## Homo sapiens Cadherin-13 (CDH13) (entries 1 to 232 of 464)

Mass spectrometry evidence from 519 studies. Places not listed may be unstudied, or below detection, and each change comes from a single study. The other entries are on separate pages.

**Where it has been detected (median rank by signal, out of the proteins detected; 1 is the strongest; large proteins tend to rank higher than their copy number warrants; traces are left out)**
- mitral valve	#140 of 3000 (1 study)
- infrarenal aorta	#130 of 2300 (1 study)
- thoracic aorta	#240 of 6800 (1 study)
- carotid atherosclerotic plaque	#170 of 3000 (2 studies)
- urine	#85 of 730 (15 studies, middle half 73 to 120)
- muscle-tendon tissue	#180 of 3000 (1 study)
- carotid artery	#120 of 1200 (2 studies, 100 to 130)
- right atrial appendage	#220 of 3900 (1 study)
- right ventricle myocardium	#190 of 2600 (1 study)
- valve interstitial cells	#340 of 7600 (1 study)
- liver endothelial cells	#380 of 8400 (1 study)
- left ventricle myocardium	#220 of 2700 (3 studies, 220 to 250)
- heart left ventricle	#260 of 3100 (5 studies, 220 to 430)
- left ventricle	#340 of 5000 (5 studies, 200 to 420)
- myocardium	#280 of 2800 (1 study)
- aortic valve	#350 of 3800 (1 study)
- interventricular septum	#420 of 5400 (1 study)
- HSMM-C3 cells	#370 of 4100 (1 study)
- right atrium	#420 of 5200 (2 studies, 350 to 490)
- left atrial appendage	#270 of 2200 (1 study)
- heart	#290 of 2400 (6 studies, 130 to 1100)
- cerebrospinal fluid	#160 of 750 (29 studies, middle half 120 to 200)
- amniotic fluid	#260 of 1700 (2 studies, 180 to 350)
- blood outgrowth endothelial cells	#580 of 8300 (1 study)
- motor cortex	#350 of 3000 (1 study)
- skin dermal-epidermal junction	#190 of 920 (1 study)
- femoral artery	#400 of 3600 (1 study)
- arterial media	#170 of 670 (1 study)
- occipital artery	#440 of 4200 (1 study)
- coronary artery	#210 of 880 (1 study)
- type 2 skeletal muscle fibers	#320 of 1900 (1 study)
- left atrium	#540 of 5300 (1 study)
- placenta barrier model	#620 of 7000 (1 study)
- perirhinal cortex	#530 of 4900 (1 study)
- HFFF2 cells	#650 of 6700 (1 study)
- endothelial colony forming cells	#770 of 8300 (1 study)
- type 1 skeletal muscle fibers	#380 of 1900 (1 study)
- SGBS preadipocytes	#460 of 2600 (1 study)
- MRC-5 cells	#550 of 3600 (2 studies, 200 to 910)
- entorhinal cortex	#660 of 4800 (1 study)
- soleus muscle	#660 of 4700 (2 studies, 480 to 830)
- temporal artery	#630 of 4200 (1 study)
- Hs 578T cells	#740 of 5800 (1 study)
- premotor cortex	#600 of 3700 (1 study)
- dermis	#470 of 2300 (3 studies, 400 to 630)
- dermal lymphatic endothelial cells	#690 of 4600 (1 study)
- temporal cortex	#700 of 4800 (2 studies, 670 to 730)
- lung endothelial cells	#940 of 8500 (1 study)
- cardiac endothelial cells	#950 of 8400 (1 study)
- spinal cord	#300 of 820 (1 study)
- synovial membrane	#860 of 7000 (1 study)
- outer foreskin	#260 of 600 (1 study)
- CA1 region of hippocampus	#770 of 5300 (1 study)
- myotubes	#550 of 2500 (3 studies, 380 to 1300)
- subcutaneous adipose tissue	#610 of 3100 (4 studies, 410 to 910)
- visceral adipose tissue	#530 of 2300 (3 studies, 380 to 750)
- skeletal muscle	#520 of 2100 (16 studies, middle half 430 to 810)
- inner foreskin	#270 of 580 (1 study)
- cerebral cortex	#840 of 5500 (5 studies, 640 to 2200)
- uterosacral ligament	#340 of 870 (1 study)
- brown adipocytes	#660 of 3100 (1 study)
- decidua	#540 of 1900 (1 study)
- temporal lobe	#780 of 3800 (1 study)
- blood plasma	#310 of 610 (12 studies, middle half 260 to 330)
- aqueous humor	#420 of 1100 (3 studies, 390 to 540)
- anus	#670 of 2600 (1 study)
- skeletal muscle fibers	#620 of 2200 (7 studies, 380 to 740)
- paraganglioma	#790 of 3500 (1 study)
- H460 cells	#760 of 3000 (1 study)
- bone marrow stromal cells	#550 of 1600 (1 study)
- bone marrow mesenchymal stromal cells	#960 of 4800 (2 studies, 120 to 1800)
- tumor	#1100 of 6200 (1 study)
- internal thoracic artery endothelial cells	#790 of 3000 (1 study)
- aortic endothelial cells	#1100 of 6100 (2 studies, 1100 to 1200)
- MRC-5 cells (Homo sapiens with Simian adenovirus Y25 with Severe acute respiratory syndrome coronavirus 2)	#1100 of 5900 (1 study)
- hepatic stellate cells	#1200 of 6400 (1 study)
- skin	#890 of 3400 (7 studies, 420 to 1600)
- outer annulus fibrosus	#590 of 1500 (1 study)
- NP/inner annulus fibrosus	#500 of 990 (1 study)
- nucleus pulposus	#460 of 830 (1 study)
- kidney endothelial cells	#1500 of 8500 (1 study)
- articular chondrocytes	#1000 of 4000 (2 studies, 200 to 1900)
- cardiac fibroblasts	#1100 of 3900 (1 study)
- mural thrombus	#720 of 1700 (1 study)
- glomerulus	#750 of 1800 (5 studies, 420 to 1200)
- lentoid bodies	#1600 of 8700 (1 study)
- amygdala	#730 of 1700 (1 study)
- head and neck squamous cell carcinoma tumor	#1700 of 9200 (1 study)
- coronary artery endothelial cells	#1200 of 4700 (3 studies, 1100 to 1800)
- frontal cortex	#1100 of 3700 (5 studies, 590 to 1800)
- HFF-1 cells (Homo sapiens with Human betaherpesvirus 5)	#1300 of 5100 (1 study)
- epidermis	#910 of 2400 (2 studies, 730 to 1100)
- glomeruli	#740 of 1600 (3 studies, 480 to 820)
- RD cells	#1600 of 7700 (2 studies, 1200 to 2100)
- N/TERT-1 keratinocytes	#1600 of 6900 (1 study)
- hippocampus	#1200 of 4100 (4 studies, 900 to 1500)
- DKFZ-BT66 cells	#1400 of 5700 (1 study)
- umbilical vein endothelial cells	#1500 of 5900 (3 studies, 1200 to 2600)
- subplate	#560 of 830 (1 study)
- U-87 MG cells	#1700 of 7400 (3 studies, 1500 to 2200)
- intestine	#990 of 2600 (1 study)
- pericytes (Homo sapiens with Severe acute respiratory syndrome coronavirus 2)	#1600 of 6500 (1 study)
- HUVEC	#1700 of 7300 (4 studies, 720 to 2300)
- sensorimotor cortex	#1100 of 3200 (1 study)
- dermal microvascular endothelial cells	#1600 of 6500 (1 study)
- cerebellar white matter	#600 of 890 (1 study)
- hippocampal graft (Homo sapiens with Mus musculus)	#1800 of 7600 (1 study)
- fibroblasts (Homo sapiens with Murine respirovirus)	#1700 of 7300 (1 study)
- lung	#1200 of 3200 (8 studies, middle half 840 to 1400)
- iPSC-derived myoblasts	#1500 of 5700 (1 study)
- skin fibroblasts	#1400 of 4400 (5 studies, 240 to 2400)
- fibroblasts	#1700 of 6800 (5 studies, 1100 to 2700)
- inner annulus fibrosus	#650 of 970 (1 study)
- fibroblasts (Homo sapiens with Human betaherpesvirus 5)	#1700 of 6900 (1 study)
- middle temporal gyrus	#1200 of 3200 (1 study)
- pleura	#1600 of 5500 (1 study)
- pericytes (Homo sapiens with Human immunodeficiency virus 1 with Severe acute respiratory syndrome coronavirus 2)	#1700 of 6500 (1 study)
- dorsolateral prefrontal cortex	#1100 of 2800 (1 study)
- brain	#1400 of 4500 (4 studies, 410 to 2900)
- bile duct	#1500 of 4600 (1 study)
- HFFF-TERT fibroblasts (Homo sapiens with human cytomegalovirus)	#1600 of 5800 (1 study)
- iPSC-derived endothelial cells	#1800 of 6700 (1 study)
- urinary bladder	#1500 of 4600 (1 study)
- gingiva	#830 of 1400 (1 study)
- white matter	#1600 of 5200 (2 studies, 1200 to 2000)
- Tig120 fibroblasts	#1300 of 3500 (1 study)
- TIG-3 cells	#1800 of 6700 (1 study)
- pericytes	#1800 of 6500 (1 study)
- parietal cortex	#1400 of 3700 (1 study)
- high-grade glioma	#1600 of 4600 (1 study)
- meninges	#1100 of 2400 (1 study)
- astrocytes	#1400 of 4000 (2 studies, 1200 to 1700)
- ovary	#1100 of 2300 (1 study)
- synovial fibroblasts	#1500 of 4100 (2 studies, 570 to 2400)
- brain endothelial cells	#2100 of 8500 (1 study)
- prefrontal cortex	#940 of 1600 (3 studies, 700 to 1000)
- RH36 cells	#1500 of 4300 (1 study)
- 1BR3-hTERT cells	#2000 of 7400 (1 study)
- breast	#1800 of 5900 (3 studies, 1000 to 2500)
- kidney tubules	#1700 of 5000 (1 study)
- mesangial cells	#2000 of 6800 (1 study)
- kidney	#1300 of 3100 (6 studies, 1100 to 2900)
- SiHa cells (Homo sapiens with Human papillomavirus type 16)	#1500 of 3900 (1 study)
- astrocytes (Homo sapiens with Human immunodeficiency virus 1 with Severe acute respiratory syndrome coronavirus 2)	#1800 of 5600 (1 study)
- U251 cells	#1600 of 4500 (2 studies, 1500 to 1800)
- thyroid gland	#1600 of 4000 (3 studies, 820 to 2100)
- kidney tubulointerstitium	#2000 of 6800 (1 study)
- aortic smooth muscle cells	#1800 of 5300 (1 study)
- HaCaT cells	#2100 of 7100 (4 studies, 1500 to 4300)
- bronchial epithelial cells (Homo sapiens with Severe acute respiratory syndrome coronavirus 2)	#1800 of 5400 (1 study)
- RPTEC/TERT1 cells	#1400 of 3300 (2 studies, 1200 to 1700)
- 3D bone model	#1500 of 3300 (1 study)
- anterior lens capsule	#1900 of 5500 (1 study)
- astrocytes (Homo sapiens with Severe acute respiratory syndrome coronavirus 2)	#1900 of 5600 (1 study)
- HLE-B3 cells	#1800 of 4600 (1 study)
- IMR-90 cells	#2300 of 7500 (1 study)
- adrenal gland	#2200 of 6900 (2 studies, 480 to 4000)
- surgical drain fluid	#1100 of 1700 (1 study)
- LX-2 cells	#2300 of 7300 (2 studies, 1400 to 3200)
- HCA2 fibroblasts	#1200 of 2000 (1 study)
- osteoblasts	#2300 of 7100 (1 study)
- bronchial epithelial cells (Homo sapiens with Severe acute respiratory syndrome-related coronavirus)	#2000 of 5400 (1 study)
- cardiac microtissues	#1500 of 2800 (1 study)
- HaCaT cells (Homo sapiens with Human alphaherpesvirus 1)	#2100 of 5800 (1 study)
- olfactory bulb	#1500 of 3000 (2 studies, 1500 to 1600)
- mesenchymal stem cells	#2200 of 6300 (1 study)
- colon submucosa/wall	#1600 of 3000 (1 study)
- HFF-1 cells	#2000 of 4700 (4 studies, 1500 to 3300)
- liver metastasis	#2400 of 7000 (1 study)
- iPSC-derived neurons	#2400 of 6900 (3 studies, 1700 to 3700)
- iPSC-derived cardiac cells	#2400 of 6800 (1 study)
- pancreatic neuroendocrine neoplasm	#2500 of 7000 (1 study)
- SUM159PT cells	#2300 of 5800 (4 studies, 870 to 3500)
- endothelial cells	#2000 of 4300 (1 study)
- fibroblastic foci	#1600 of 2700 (1 study)
- myoblasts	#1300 of 2000 (1 study)
- HFF-1 cells (Homo sapiens with Monkeypox virus)	#1700 of 3000 (1 study)
- melanoma tumor	#1600 of 2700 (1 study)
- HFFF2 cells (Homo sapiens with Human betaherpesvirus 5)	#2500 of 6800 (1 study)
- HT-1080 cells	#2800 of 8200 (3 studies, 1400 to 3800)
- lung microvascular endothelial cells	#2100 of 4600 (1 study)
- bronchial epithelial cells	#2300 of 5500 (1 study)
- kidney cortex	#2100 of 4600 (2 studies, 1800 to 2500)
- olfactory neuroepithelial cells	#1700 of 2900 (1 study)
- iPSC-derived cardioids	#2200 of 4600 (1 study)
- HFFF-TERT fibroblasts	#2700 of 6900 (2 studies, 1500 to 3900)
- oral squamous cell carcinoma	#2200 of 4600 (1 study)
- lung tumor	#2300 of 4700 (5 studies, 2000 to 3000)
- bone marrow stromal stem cells	#2000 of 3700 (1 study)
- HFFF-TERT fibroblasts (Homo sapiens with Vaccinia virus)	#2800 of 6900 (2 studies, 1700 to 3900)
- HFFF-TERT fibroblasts (Homo sapiens with Human betaherpesvirus 5)	#2800 of 7000 (2 studies, 1500 to 4100)
- BJ fibroblasts	#1700 of 2500 (1 study)
- proximal tubular epithelial cells	#2700 of 6400 (1 study)
- CD4+CCR6+ T cells	#2400 of 5000 (1 study)
- liver spheroids	#2600 of 5900 (1 study)
- colorectal tumor	#3100 of 8000 (2 studies, 3000 to 3200)
- A375R cells	#2600 of 5600 (1 study)
- A375 cells	#2800 of 6100 (8 studies, middle half 2100 to 3400)
- foreskin fibroblasts	#3000 of 7200 (1 study)
- dermal fibroblasts	#2700 of 5700 (6 studies, 760 to 5300)
- substantia nigra	#2600 of 5000 (2 studies, 1700 to 3400)
- colon	#2400 of 4400 (5 studies, 720 to 3000)
- Mono-Mac-6 cells	#2800 of 6000 (1 study)
- cerebral organoids	#2900 of 6100 (3 studies, 2400 to 4300)
- OCI-AML2 cells	#2900 of 6100 (1 study)
- SIG-M5 cells	#2800 of 5800 (1 study)
- metastatic pancreatic ductal adenocarcinoma tumor	#3100 of 7000 (1 study)
- cytotrophoblast progenitor cells	#2000 of 2900 (1 study)
- U-937 cells	#2900 of 5800 (1 study)
- PLB-985 cells	#2900 of 5900 (1 study)
- bone marrow mesenchymal stem cells	#3200 of 7100 (1 study)
- colon mucosa	#2600 of 4600 (2 studies, 2500 to 2700)
- melanoma	#3000 of 6100 (2 studies, 2200 to 3800)
- iPSC-derived cardiomyocytes	#3100 of 6500 (3 studies, 1800 to 6800)
- AML blasts	#2800 of 5000 (1 study)
- endometrium	#2500 of 4000 (1 study)
- brain microvascular endothelial cells	#2700 of 4900 (5 studies, 1800 to 4500)
- MCF10A cells	#3400 of 7200 (3 studies, 2300 to 3600)
- Merkel cell carcinoma xenograft tumor (Homo sapiens with Mus musculus)	#4100 of 11000 (1 study)
- THP-1 cells (Homo sapiens with Semliki Forest virus)	#2800 of 4900 (1 study)
- iPSC-derived astrocytes	#3300 of 6900 (3 studies, 1700 to 4700)
- breast tumor	#3000 of 5800 (2 studies, 2800 to 3300)
- MelJuso cells	#2400 of 3400 (1 study)
- SNU-423 cells	#3300 of 6600 (1 study)
- cardiac organoids	#2900 of 5100 (2 studies, 2200 to 3700)
- OCI-AML5 cells	#3200 of 5900 (1 study)
- cholangiocytes	#3600 of 7500 (1 study)
- organotypic epidermis	#3500 of 6700 (1 study)
- cortical organoids	#3000 of 4900 (3 studies, 620 to 3000)
- DAOY cells	#3300 of 5900 (2 studies, 2700 to 3900)
- glioblastoma cells	#3400 of 6400 (3 studies, 2000 to 3800)
- esophagus	#3300 of 5900 (2 studies, 3000 to 3600)